Protein abundance in wild-type mouse liver (rows 1–427 of 3418)

Whole liver from wild-type mice was lysed and digested, and the peptides were measured by label-free mass spectrometry. These animals are the wild-type controls for a sulfite oxidase (Suox) knockout line whose homozygous mutants die within about ten days of birth.

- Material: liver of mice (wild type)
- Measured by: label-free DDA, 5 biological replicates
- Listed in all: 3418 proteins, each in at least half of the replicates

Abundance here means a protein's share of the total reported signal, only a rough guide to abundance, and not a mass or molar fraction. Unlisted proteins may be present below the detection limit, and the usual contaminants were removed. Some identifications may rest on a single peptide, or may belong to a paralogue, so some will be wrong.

Hemoglobin subunit alpha (Hba): 29000 ppm; Fatty acid-binding protein, liver (Fabp1): 25000 ppm; Glyceraldehyde-3-phosphate dehydrogenase (Gapdh): 19000 ppm; Betaine--homocysteine S-methyltransferase 1 (Bhmt): 18000 ppm; Hydroxymethylglutaryl-CoA synthase, mitochondrial (Hmgcs2): 18000 ppm; Glutamate dehydrogenase 1, mitochondrial (Glud1): 17000 ppm; Fructose-1,6-bisphosphatase 1 (Fbp1): 15000 ppm; Fructose-bisphosphate aldolase B (Aldob): 15000 ppm; 3-ketoacyl-CoA thiolase, mitochondrial (Acaa2): 15000 ppm; Histone H2B type 2-B (H2bc18): 13000 ppm; Albumin (Alb): 11000 ppm; Histone H4 (H4c1): 10000 ppm; Carbamoyl-phosphate synthase [ammonia], mitochondrial (Cps1): 10000 ppm; Protein disulfide-isomerase (P4hb): 8900 ppm; Elongation factor 1-alpha 1 (Eef1a1): 8900 ppm; Acetyl-CoA acetyltransferase, mitochondrial (Acat1): 8200 ppm; L-lactate dehydrogenase A chain (Ldha): 8000 ppm; Peroxiredoxin-1 (Prdx1): 7400 ppm; Polyubiquitin-C (Ubc): 7200 ppm; Cytochrome b5 (Cyb5a): 7200 ppm; ATP synthase F(1) complex catalytic subunit beta, mitochondrial (Atp5f1b): 7000 ppm; Hemoglobin subunit beta-1 (Hbb-b1): 6300 ppm.
Catalase (Cat): 6300 ppm; Regucalcin (Rgn): 5600 ppm; 60 kDa heat shock protein, mitochondrial (Hspd1): 5300 ppm; Sterol carrier protein 2 (Scp2): 4800 ppm; Aspartate aminotransferase, mitochondrial (Got2): 4600 ppm; ATP synthase F(1) complex subunit alpha, mitochondrial (Atp5f1a): 4600 ppm; Trifunctional enzyme subunit alpha, mitochondrial (Hadha): 4400 ppm; Electron transfer flavoprotein subunit alpha, mitochondrial (Etfa): 4200 ppm; Calreticulin (Calr): 4200 ppm; Endoplasmic reticulum chaperone BiP (Hspa5): 4100 ppm; Malate dehydrogenase, mitochondrial (Mdh2): 4100 ppm; Peptidyl-prolyl cis-trans isomerase A (Ppia): 4100 ppm; Pyruvate carboxylase, mitochondrial (Pc): 4000 ppm; Sorbitol dehydrogenase (Sord): 4000 ppm; Glutathione S-transferase P 1 (Gstp1): 3900 ppm; Fatty acid-binding protein 5 (Fabp5): 3900 ppm; Electron transfer flavoprotein subunit beta (Etfb): 3800 ppm; Malate dehydrogenase, cytoplasmic (Mdh1): 3800 ppm; Stress-70 protein, mitochondrial (Hspa9): 3500 ppm; 2,4-dienoyl-CoA reductase [(3E)-enoyl-CoA-producing], mitochondrial (Decr1): 3500 ppm; Endoplasmin (Hsp90b1): 3400 ppm; Uricase (Uox): 3300 ppm.
Very long-chain specific acyl-CoA dehydrogenase, mitochondrial (Acadvl): 3300 ppm; Serotransferrin (Tf): 3200 ppm; Ornithine transcarbamylase, mitochondrial (Otc): 3200 ppm; Argininosuccinate synthase (Ass1): 3100 ppm; Protein disulfide-isomerase A3 (Pdia3): 3100 ppm; S-adenosylmethionine synthase isoform type-1 (Mat1a): 3100 ppm; Long-chain-fatty-acid--CoA ligase 1 (Acsl1): 3100 ppm; D-beta-hydroxybutyrate dehydrogenase, mitochondrial (Bdh1): 3100 ppm; 10 kDa heat shock protein, mitochondrial (Hspe1): 2900 ppm; 2-iminobutanoate/2-iminopropanoate deaminase (Rida): 2900 ppm; Profilin-1 (Pfn1): 2900 ppm; Arginase-1 (Arg1): 2800 ppm; Triokinase/FMN cyclase (Tkfc): 2700 ppm; Long-chain specific acyl-CoA dehydrogenase, mitochondrial (Acadl): 2700 ppm; Phosphoglycerate kinase 1 (Pgk1): 2600 ppm; Trifunctional enzyme subunit beta, mitochondrial (Hadhb): 2600 ppm; Elongation factor 2 (Eef2): 2600 ppm; Small ribosomal subunit protein uS3 (Rps3): 2500 ppm; Adenosylhomocysteinase (Ahcy): 2500 ppm; Aldehyde dehydrogenase, mitochondrial (Aldh2): 2500 ppm; Adenylate kinase 2, mitochondrial (Ak2): 2500 ppm; Alpha-enolase (Eno1): 2500 ppm.
Heat shock cognate 71 kDa protein (Hspa8): 2400 ppm; Acyl-CoA-binding protein (Dbi): 2400 ppm; Heat shock protein HSP 90-beta (Hsp90ab1): 2400 ppm; Tyrosine-protein phosphatase non-receptor type 6 (Ptpn6): 2300 ppm; Tyrosine aminotransferase (Tat): 2300 ppm; Cytochrome P450 2D26 (Cyp2d26): 2200 ppm; Long-chain fatty acid transport protein 2 (Slc27a2): 2200 ppm; Bifunctional epoxide hydrolase 2 (Ephx2): 2200 ppm; Peptidyl-prolyl cis-trans isomerase B (Ppib): 2200 ppm; Glutathione S-transferase A3 (Gsta3): 2100 ppm; Enoyl-CoA delta isomerase 1, mitochondrial (Eci1): 2000 ppm; Fumarylacetoacetase (Fah): 2000 ppm; Cytochrome c oxidase subunit 2 (Mtco2): 1900 ppm; Cytochrome c oxidase subunit 5B, mitochondrial (Cox5b): 1900 ppm; Peroxiredoxin-6 (Prdx6): 1900 ppm; Carboxylesterase 1D (Ces1d): 1900 ppm; Delta-1-pyrroline-5-carboxylate dehydrogenase, mitochondrial (Aldh4a1): 1900 ppm; Isocitrate dehydrogenase [NADP], mitochondrial (Idh2): 1800 ppm; Apolipoprotein A-I (Apoa1): 1800 ppm; Keratin, type II cytoskeletal 8 (Krt8): 1800 ppm; Thiosulfate sulfurtransferase (Tst): 1800 ppm; Medium-chain specific acyl-CoA dehydrogenase, mitochondrial (Acadm): 1800 ppm.
Unconventional myosin-XVIIIa (Myo18a): 1800 ppm; Enoyl-CoA hydratase, mitochondrial (Echs1): 1800 ppm; Small ribosomal subunit protein uS11 (Rps14): 1800 ppm; Histone H1.4 (H1-4): 1800 ppm; Small ribosomal subunit protein RACK1 (Rack1): 1800 ppm; Keratin, type I cytoskeletal 18 (Krt18): 1700 ppm; Triosephosphate isomerase (Tpi1): 1700 ppm; Carbonyl reductase [NADPH] 1 (Cbr1): 1700 ppm; Cofilin-1 (Cfl1): 1700 ppm; Glycine N-methyltransferase (Gnmt): 1700 ppm; ATP synthase peripheral stalk subunit d, mitochondrial (Atp5pd): 1700 ppm; 14-3-3 protein epsilon (Ywhae): 1600 ppm; Methylmalonate-semialdehyde/malonate-semialdehyde dehydrogenase [acylating], mitochondrial (Aldh6a1): 1600 ppm; Peroxisomal bifunctional enzyme (Ehhadh): 1600 ppm; Cytosolic 10-formyltetrahydrofolate dehydrogenase (Aldh1l1): 1600 ppm; Cytochrome c oxidase subunit 4 isoform 1, mitochondrial (Cox4i1): 1600 ppm; Glycogen phosphorylase, liver form (Pygl): 1600 ppm; Histone H1.5 (H1-5): 1600 ppm; Cytochrome P450 2E1 (Cyp2e1): 1600 ppm; Small ribosomal subunit protein uS2 (Rpsa): 1600 ppm; Ribosome-binding protein 1 (Rrbp1): 1600 ppm; Cytochrome P450 2A12 (Cyp2a12): 1500 ppm.
Large ribosomal subunit protein eL18 (Rpl18): 1500 ppm; Estradiol 17 beta-dehydrogenase 5 (Akr1c6): 1500 ppm; Peroxisomal acyl-coenzyme A oxidase 1 (Acox1): 1500 ppm; Nicotinate-nucleotide pyrophosphorylase [carboxylating] (Qprt): 1500 ppm; 4-hydroxyphenylpyruvate dioxygenase (Hpd): 1500 ppm; Large ribosomal subunit protein uL22 (Rpl17): 1500 ppm; 4-hydroxy-2-oxoglutarate aldolase, mitochondrial (Hoga1): 1500 ppm; Protein disulfide-isomerase A4 (Pdia4): 1500 ppm; Alanine--glyoxylate aminotransferase (Agxt): 1500 ppm; Large ribosomal subunit protein uL10 (Rplp0): 1500 ppm; Peroxiredoxin-5, mitochondrial (Prdx5): 1500 ppm; Glycerol-3-phosphate dehydrogenase [NAD(+)], cytoplasmic (Gpd1): 1400 ppm; 2-hydroxyacyl-CoA lyase 1 (Hacl1): 1400 ppm; Succinate--CoA ligase [GDP-forming] subunit beta, mitochondrial (Suclg2): 1400 ppm; Aldehyde dehydrogenase X, mitochondrial (Aldh1b1): 1400 ppm; 2-Hydroxyacid oxidase 1 (Hao1): 1400 ppm; Alcohol dehydrogenase 1 (Adh1): 1400 ppm; Maleylacetoacetate isomerase (Gstz1): 1400 ppm; Histone H1.1 (H1-1): 1400 ppm; Glyoxylate reductase/hydroxypyruvate reductase (Grhpr): 1400 ppm; Small ribosomal subunit protein eS6 (Rps6): 1400 ppm; Aconitate hydratase, mitochondrial (Aco2): 1400 ppm.
Large ribosomal subunit protein eL8 (Rpl7a): 1400 ppm; Alpha-2-macroglobulin-P (A2m): 1400 ppm; Small ribosomal subunit protein uS13 (Rps18): 1400 ppm; UTP--glucose-1-phosphate uridylyltransferase (Ugp2): 1400 ppm; Electron transfer flavoprotein-ubiquinone oxidoreductase, mitochondrial (Etfdh): 1300 ppm; Protein ERGIC-53 (Lman1): 1300 ppm; Elongation factor 1-beta (Eef1b): 1300 ppm; Glutathione S-transferase Mu 1 (Gstm1): 1300 ppm; ADP/ATP translocase 2 (Slc25a5): 1300 ppm; Adenosine 5'-monophosphoramidase HINT1 (Hint1): 1300 ppm; Dimethylglycine dehydrogenase, mitochondrial (Dmgdh): 1300 ppm; Kynurenine--oxoglutarate transaminase 3 (Kyat3): 1300 ppm; Histone H1.2 (H1-2): 1300 ppm; Complement C3 (C3): 1200 ppm; 2-aminomuconic semialdehyde dehydrogenase (Aldh8a1): 1200 ppm; Protein NDRG2 (Ndrg2): 1200 ppm; 14-3-3 protein zeta/delta (Ywhaz): 1200 ppm; Apolipoprotein A-IV (Apoa4): 1200 ppm; Large ribosomal subunit protein uL30 (Rpl7): 1200 ppm; D-dopachrome decarboxylase (Ddt): 1200 ppm; Heterogeneous nuclear ribonucleoproteins A2/B1 (Hnrnpa2b1): 1200 ppm; UDP-glucuronosyltransferase 1A1 (Ugt1a1): 1200 ppm.
Phenylalanine-4-hydroxylase (Pah): 1200 ppm; Succinate dehydrogenase [ubiquinone] flavoprotein subunit, mitochondrial (Sdha): 1200 ppm; Nucleoside diphosphate kinase B (Nme2): 1200 ppm; Large ribosomal subunit protein uL1 (Rpl10a): 1200 ppm; 17-beta-hydroxysteroid dehydrogenase 13 (Hsd17b13): 1200 ppm; Protein disulfide-isomerase A6 (Pdia6): 1200 ppm; Cytochrome c1, heme protein, mitochondrial (Cyc1): 1200 ppm; Small ribosomal subunit protein uS5 (Rps2): 1200 ppm; Hydroxyacyl-coenzyme A dehydrogenase, mitochondrial (Hadh): 1200 ppm; Peroxiredoxin-2 (Prdx2): 1200 ppm; Transketolase (Tkt): 1200 ppm; Small ribosomal subunit protein eS8 (Rps8): 1200 ppm; Phosphoglucomutase-1 (Pgm1): 1200 ppm; Small ribosomal subunit protein eS25 (Rps25): 1200 ppm; Carnitine O-palmitoyltransferase 1, liver isoform (Cpt1a): 1100 ppm; Glycine N-acyltransferase-like protein (Gm4952): 1100 ppm; Microsomal glutathione S-transferase 1 (Mgst1): 1100 ppm; Electrogenic aspartate/glutamate antiporter SLC25A13, mitochondrial (Slc25a13): 1100 ppm; Apolipoprotein E (Apoe): 1100 ppm; Fructose-bisphosphate aldolase A (Aldoa): 1100 ppm; Small ribosomal subunit protein uS10 (Rps20): 1100 ppm; Basigin (Bsg): 1100 ppm.
L-gulonolactone oxidase (Gulo): 1100 ppm; Hydroxymethylglutaryl-CoA lyase, mitochondrial (Hmgcl): 1100 ppm; NADH-cytochrome b5 reductase 3 (Cyb5r3): 1100 ppm; Enoyl-CoA delta isomerase 2 (Eci2): 1100 ppm; Dolichyl-diphosphooligosaccharide--protein glycosyltransferase subunit 2 (Rpn2): 1100 ppm; Acyl-coenzyme A synthetase ACSM1, mitochondrial (Acsm1): 1100 ppm; Fumarate hydratase, mitochondrial (Fh): 1100 ppm; S-formylglutathione hydrolase (Esd): 1100 ppm; Alpha-2-HS-glycoprotein (Ahsg): 1100 ppm; Calnexin (Canx): 1100 ppm; T-complex protein 1 subunit delta (Cct4): 1100 ppm; Delta(3,5)-Delta(2,4)-dienoyl-CoA isomerase, mitochondrial (Ech1): 1100 ppm; Small ribosomal subunit protein eS7 (Rps7): 1100 ppm; Cystathionine gamma-lyase (Cth): 1100 ppm; Arylacetamide deacetylase (Aadac): 1000 ppm; ATP-citrate synthase (Acly): 1000 ppm; Small ribosomal subunit protein uS15 (Rps13): 1000 ppm; Protein transport protein Sec61 subunit alpha isoform 1 (Sec61a1): 1000 ppm; Alpha-methylacyl-CoA racemase (Amacr): 1000 ppm; NADPH--cytochrome P450 reductase (Por): 1000 ppm; Small ribosomal subunit protein eS12 (Rps12): 1000 ppm; Histone H3.3C (H3-5): 1000 ppm.
Small ribosomal subunit protein eS21 (Rps21): 1000 ppm; Alpha-fetoprotein (Afp): 1000 ppm; Peroxisomal multifunctional enzyme type 2 (Hsd17b4): 1000 ppm; Sulfotransferase 1A1 (Sult1a1): 1000 ppm; ATP synthase F(1) complex subunit gamma, mitochondrial (Atp5f1c): 1000 ppm; Fatty acid-binding protein, adipocyte (Fabp4): 1000 ppm; Heterogeneous nuclear ribonucleoprotein A3 (Hnrnpa3): 1000 ppm; 4-trimethylaminobutyraldehyde dehydrogenase (Aldh9a1): 990 ppm; Cytochrome b-c1 complex subunit 1, mitochondrial (Uqcrc1): 990 ppm; Urocanate hydratase (Uroc1): 980 ppm; Large ribosomal subunit protein uL3 (Rpl3): 980 ppm; Cytochrome b-c1 complex subunit 2, mitochondrial (Uqcrc2): 980 ppm; Transitional endoplasmic reticulum ATPase (Vcp): 970 ppm; ATP synthase F(0) complex subunit e, mitochondrial (Atp5me): 970 ppm; Transthyretin (Ttr): 970 ppm; Dihydrolipoyllysine-residue succinyltransferase component of 2-oxoglutarate dehydrogenase complex, mitochondrial (Dlst): 970 ppm; Myosin-9 (Myh9): 960 ppm; Galactokinase (Galk1): 940 ppm; Dihydrolipoyl dehydrogenase, mitochondrial (Dld): 940 ppm; Solute carrier family 25 member 3 (Slc25a3): 930 ppm; MYG1 exonuclease (Myg1): 920 ppm; Protein-glutamine gamma-glutamyltransferase 2 (Tgm2): 910 ppm.
Filamin-B (Flnb): 910 ppm; Prohibitin-2 (Phb2): 910 ppm; 3-ketoacyl-CoA thiolase B, peroxisomal (Acaa1b): 910 ppm; Isocitrate dehydrogenase [NADP] cytoplasmic (Idh1): 900 ppm; Dolichyl-diphosphooligosaccharide--protein glycosyltransferase subunit 1 (Rpn1): 900 ppm; Retinol dehydrogenase 7 (Rdh7): 900 ppm; Proteasome activator complex subunit 1 (Psme1): 900 ppm; Large ribosomal subunit protein eL13 (Rpl13): 900 ppm; 3-ketoacyl-CoA thiolase A, peroxisomal (Acaa1a): 890 ppm; Small ribosomal subunit protein eS28 (Rps28): 890 ppm; Short-chain specific acyl-CoA dehydrogenase, mitochondrial (Acads): 890 ppm; Fibronectin (Fn1): 890 ppm; Alpha-aminoadipic semialdehyde synthase, mitochondrial (Aass): 880 ppm; Large ribosomal subunit protein uL11 (Rpl12): 880 ppm; Flavin reductase (NADPH) (Blvrb): 880 ppm; Amine oxidase [flavin-containing] B (Maob): 880 ppm; Large ribosomal subunit protein uL23 (Rpl23a): 870 ppm; ATP synthase F(1) complex subunit delta, mitochondrial (Atp5f1d): 870 ppm; Sarcosine dehydrogenase, mitochondrial (Sardh): 860 ppm; Actin, cytoplasmic 1 (Actb): 850 ppm; Alpha-actinin-4 (Actn4): 850 ppm; Small ribosomal subunit protein uS8 (Rps15a): 840 ppm.
Pregnancy zone protein (Pzp): 840 ppm; Cation-dependent mannose-6-phosphate receptor (M6pr): 840 ppm; Small ribosomal subunit protein eS1 (Rps3a): 840 ppm; Cytochrome P450 2B9 (Cyp2b9): 830 ppm; Rho GDP-dissociation inhibitor 1 (Arhgdia): 830 ppm; Tubulin beta-5 chain (Tubb5): 820 ppm; Quinone oxidoreductase (Cryz): 820 ppm; Alcohol dehydrogenase class-3 (Adh5): 820 ppm; Long-chain-fatty-acid--CoA ligase 5 (Acsl5): 810 ppm; High mobility group protein B1 (Hmgb1): 810 ppm; MICOS complex subunit Mic60 (Immt): 810 ppm; Large ribosomal subunit protein uL13 (Rpl13a): 810 ppm; Heme-binding protein 1 (Hebp1): 810 ppm; Large ribosomal subunit protein uL4 (Rpl4): 800 ppm; Apoptosis-inducing factor 1, mitochondrial (Aifm1): 800 ppm; Argininosuccinate lyase (Asl): 800 ppm; Microsomal triglyceride transfer protein large subunit (Mttp): 800 ppm; Aldo-keto reductase family 1 member A1 (Akr1a1): 800 ppm; Vimentin (Vim): 800 ppm; Stefin-1 (Stfa1): 800 ppm; Large ribosomal subunit protein uL16 (Rpl10): 800 ppm; Pyrethroid hydrolase Ces2e (Ces2e): 790 ppm.
11-beta-hydroxysteroid dehydrogenase 1 (Hsd11b1): 790 ppm; Purine nucleoside phosphorylase (Pnp): 790 ppm; Annexin A6 (Anxa6): 790 ppm; Carbonic anhydrase 3 (Ca3): 790 ppm; Large ribosomal subunit protein uL18 (Rpl5): 790 ppm; SKI family transcriptional corepressor 1 (Skor1): 780 ppm; Beta-1-syntrophin (Sntb1): 780 ppm; Large ribosomal subunit protein eL6 (Rpl6): 780 ppm; Dihydropteridine reductase (Qdpr): 780 ppm; Propionyl-CoA carboxylase beta chain, mitochondrial (Pccb): 770 ppm; Vesicle-trafficking protein SEC22b (Sec22b): 770 ppm; Elongation factor Tu, mitochondrial (Tufm): 770 ppm; Large ribosomal subunit protein eL22 (Rpl22): 770 ppm; Clathrin heavy chain 1 (Cltc): 760 ppm; Large ribosomal subunit protein uL2 (Rpl8): 760 ppm; Eukaryotic translation initiation factor 5A-1 (Eif5a): 750 ppm; Histone H1.3 (H1-3): 750 ppm; Vigilin (Hdlbp): 750 ppm; Tubulin beta-4B chain (Tubb4b): 740 ppm; Proteasome activator complex subunit 2 (Psme2): 740 ppm; CDGSH iron-sulfur domain-containing protein 1 (Cisd1): 740 ppm; Dihydropyrimidinase (Dpys): 740 ppm.
Heterogeneous nuclear ribonucleoprotein K (Hnrnpk): 740 ppm; Small ribosomal subunit protein eS19 (Rps19): 740 ppm; Small ribosomal subunit protein eS26 (Rps26): 730 ppm; Sodium/potassium-transporting ATPase subunit alpha-1 (Atp1a1): 730 ppm; Carbonic anhydrase 2 (Ca2): 730 ppm; Serum paraoxonase/arylesterase 1 (Pon1): 730 ppm; Phosphoglycerate mutase 1 (Pgam1): 730 ppm; START domain-containing protein 10 (Stard10): 730 ppm; Large ribosomal subunit protein eL14 (Rpl14): 730 ppm; C-1-tetrahydrofolate synthase, cytoplasmic (Mthfd1): 720 ppm; SEC14-like protein 2 (Sec14l2): 720 ppm; Large ribosomal subunit protein eL24 (Rpl24): 720 ppm; Cytochrome c oxidase subunit 5A, mitochondrial (Cox5a): 710 ppm; Histone H2A.V (H2az2): 710 ppm; ATP synthase F(0) complex subunit g, mitochondrial (Atp5mg): 710 ppm; Carnitine O-palmitoyltransferase 2, mitochondrial (Cpt2): 700 ppm; Large ribosomal subunit protein eL27 (Rpl27): 690 ppm; Splicing factor 3B subunit 1 (Sf3b1): 690 ppm; Elongation factor 1-gamma (Eef1g): 690 ppm; Glycerol kinase (Gk): 690 ppm; ATP synthase peripheral stalk subunit OSCP, mitochondrial (Atp5po): 680 ppm; Small ribosomal subunit protein eS4 (Rps4x): 680 ppm.
Mitochondrial pyruvate carrier 2 (Mpc2): 680 ppm; Nascent polypeptide-associated complex subunit alpha, muscle-specific form (Naca): 680 ppm; Prohibitin 1 (Phb1): 680 ppm; Fibrinogen alpha chain (Fga): 670 ppm; Parkinson disease protein 7 homolog (Park7): 670 ppm; Non-selective voltage-gated ion channel VDAC1 (Vdac1): 670 ppm; Peroxisomal carnitine O-octanoyltransferase (Crot): 660 ppm; Estradiol 17-beta-dehydrogenase 2 (Hsd17b2): 650 ppm; Glutamine amidotransferase-like class 1 domain-containing protein 3, mitochondrial (Gatd3): 650 ppm; Succinate--CoA ligase [ADP/GDP-forming] subunit alpha, mitochondrial (Suclg1): 650 ppm; 3-mercaptopyruvate sulfurtransferase (Mpst): 650 ppm; Enoyl-CoA hydratase domain-containing protein 2, mitochondrial (Echdc2): 640 ppm; Large ribosomal subunit protein uL6 (Rpl9): 640 ppm; DnaJ homolog subfamily C member 8 (Dnajc8): 630 ppm; 14-3-3 protein gamma (Ywhag): 630 ppm; Dolichyl-diphosphooligosaccharide--protein glycosyltransferase 48 kDa subunit (Ddost): 630 ppm; Na(+)/H(+) exchange regulatory cofactor NHE-RF3 (Pdzk1): 630 ppm; Phosphatidylethanolamine-binding protein 1 (Pebp1): 630 ppm; Signal transducer and activator of transcription 3 (Stat3): 630 ppm; Guanidino acid hydrolase, mitochondrial (Agmat): 620 ppm; Eukaryotic initiation factor 4A-I (Eif4a1): 620 ppm; T-complex protein 1 subunit zeta (Cct6a): 620 ppm.
Formimidoyltransferase-cyclodeaminase (Ftcd): 620 ppm; Sepiapterin reductase (Spr): 620 ppm; Small ribosomal subunit protein eS17 (Rps17): 620 ppm; Nucleophosmin (Npm1): 620 ppm; Glucose-6-phosphate isomerase (Gpi): 620 ppm; Ubiquitin-like modifier-activating enzyme 1 (Uba1): 610 ppm; Asialoglycoprotein receptor 1 (Asgr1): 610 ppm; Acetyl-CoA acetyltransferase, cytosolic (Acat2): 610 ppm; Large ribosomal subunit protein eL31 (Rpl31): 610 ppm; Cytochrome b-c1 complex subunit Rieske, mitochondrial (Uqcrfs1): 610 ppm; Aspartate aminotransferase, cytoplasmic (Got1): 610 ppm; Receptor expression-enhancing protein 6 (Reep6): 610 ppm; Prolyl endopeptidase (Prep): 600 ppm; Y-box-binding protein 2 (Ybx2): 600 ppm; Collagen alpha-1(VII) chain (Col7a1): 600 ppm; Tubulin beta-2A chain (Tubb2a): 600 ppm; NAD(P) transhydrogenase, mitochondrial (Nnt): 600 ppm; T-complex protein 1 subunit beta (Cct2): 600 ppm; Zinc finger CCCH domain-containing protein 15 (Zc3h15): 590 ppm; Flavin-containing monooxygenase 1 (Fmo1): 590 ppm; ATP synthase peripheral stalk subunit b, mitochondrial (Atp5pb): 590 ppm; Small ribosomal subunit protein uS4 (Rps9): 590 ppm.
Elongation factor 1-delta (Eef1d): 590 ppm; Small ribosomal subunit protein eS24 (Rps24): 580 ppm; Inorganic pyrophosphatase (Ppa1): 580 ppm; Large ribosomal subunit protein uL14 (Rpl23): 570 ppm; Serine hydroxymethyltransferase, cytosolic (Shmt1): 570 ppm; GTP-binding nuclear protein Ran (Ran): 570 ppm; Aldehyde dehydrogenase family 3 member A2 (Aldh3a2): 570 ppm; Small ribosomal subunit protein uS9 (Rps16): 570 ppm; Glutathione peroxidase 1 (Gpx1): 570 ppm; ATP-binding cassette sub-family D member 3 (Abcd3): 570 ppm; Staphylococcal nuclease domain-containing protein 1 (Snd1): 570 ppm; MICOS complex subunit Mic19 (Chchd3): 560 ppm; Translocon-associated protein subunit delta (Ssr4): 560 ppm; Guanidinoacetate N-methyltransferase (Gamt): 560 ppm; Putative protein-lysine deacylase ABHD14B (Abhd14b): 560 ppm; Deoxyribose-phosphate aldolase (Dera): 550 ppm; Actin-related protein 2/3 complex subunit 1B (Arpc1b): 550 ppm; Serine hydrolase BPHL (Bphl): 550 ppm; Choline dehydrogenase, mitochondrial (Chdh): 550 ppm; Pyruvate kinase PKLR (Pklr): 550 ppm; Annexin A2 (Anxa2): 550 ppm; Activated RNA polymerase II transcriptional coactivator p15 (Sub1): 550 ppm.
Retinol-binding protein 1 (Rbp1): 540 ppm; 26S proteasome non-ATPase regulatory subunit 3 (Psmd3): 540 ppm; Nucleolin (Ncl): 540 ppm; Mitochondrial amidoxime reducing component 2 (Mtarc2): 540 ppm; Aflatoxin B1 aldehyde reductase member 2 (Akr7a2): 540 ppm; Annexin A5 (Anxa5): 540 ppm; Very-long-chain (3R)-3-hydroxyacyl-CoA dehydratase 3 (Hacd3): 530 ppm; Large ribosomal subunit protein uL5 (Rpl11): 530 ppm; Valine--tRNA ligase (Vars1): 530 ppm; Y-box-binding protein 1 (Ybx1): 530 ppm; Cytochrome b-c1 complex subunit 7 (Uqcrb): 530 ppm; Long-chain fatty acid transport protein 5 (Slc27a5): 530 ppm; Dehydrogenase/reductase SDR family member 4 (Dhrs4): 530 ppm; Macrophage migration inhibitory factor (Mif): 530 ppm; Fermitin family homolog 2 (Fermt2): 520 ppm; Glucosidase 2 subunit beta (Prkcsh): 520 ppm; Cytoplasmic aconitate hydratase (Aco1): 520 ppm; Glutathione synthetase (Gss): 510 ppm; Heterogeneous nuclear ribonucleoprotein U (Hnrnpu): 510 ppm; Peroxiredoxin-4 (Prdx4): 510 ppm; Cytochrome c oxidase subunit 7A2, mitochondrial (Cox7a2): 500 ppm; Proteasome subunit alpha type-5 (Psma5): 500 ppm.
Dihydropyrimidine dehydrogenase [NADP(+)] (Dpyd): 500 ppm; Na(+)/H(+) exchange regulatory cofactor NHE-RF1 (Nherf1): 500 ppm; Small ribosomal subunit protein uS17 (Rps11): 500 ppm; Isovaleryl-CoA dehydrogenase, mitochondrial (Ivd): 500 ppm; Large ribosomal subunit protein uL15 (Rpl27a): 490 ppm; Lipoamide acyltransferase component of branched-chain alpha-keto acid dehydrogenase complex, mitochondrial (Dbt): 490 ppm; Probable imidazolonepropionase (Amdhd1): 490 ppm; Carboxypeptidase Q (Cpq): 490 ppm; Eukaryotic initiation factor 4A-III (Eif4a3): 490 ppm; 3-hydroxyacyl-CoA dehydrogenase type-2 (Hsd17b10): 480 ppm; Translationally-controlled tumor protein (Tpt1): 480 ppm; Aldo-keto reductase family 1 member D1 (Akr1d1): 480 ppm; Talin-1 (Tln1): 480 ppm; Membrane-associated progesterone receptor component 1 (Pgrmc1): 480 ppm; Nucleolar protein 56 (Nop56): 480 ppm; Protein DDI1 homolog 2 (Ddi2): 470 ppm; Cystathionine beta-synthase (Cbs): 470 ppm; T-complex protein 1 subunit gamma (Cct3): 470 ppm; Collagen alpha-2(I) chain (Col1a2): 470 ppm; Actin-related protein 3 (Actr3): 470 ppm; Aspartate--tRNA ligase, cytoplasmic (Dars1): 470 ppm; Enoyl-CoA hydratase domain-containing protein 3, mitochondrial (Echdc3): 470 ppm.
Cytosol aminopeptidase (Lap3): 470 ppm; Rab GDP dissociation inhibitor beta (Gdi2): 470 ppm; Heat shock protein HSP 90-alpha (Hsp90aa1): 460 ppm; Glutaryl-CoA dehydrogenase, mitochondrial (Gcdh): 460 ppm; Plastin-1 (Pls1): 460 ppm; Adenylyl cyclase-associated protein 1 (Cap1): 450 ppm; Serpin H1 (Serpinh1): 450 ppm; 3-hydroxyanthranilate 3,4-dioxygenase (Haao): 450 ppm; Keratin, type I cytoskeletal 20 (Krt20): 450 ppm.

Classic hepatocyte enzymes sit near the top, including fatty acid-binding protein 1, betaine–homocysteine methyltransferase, aldolase B, fructose-1,6-bisphosphatase and the urea-cycle enzymes Cps1, Otc and Ass1. The ketogenic enzyme Hmgcs2 also ranks high. Hemoglobin chains are prominent because liver holds a large volume of blood.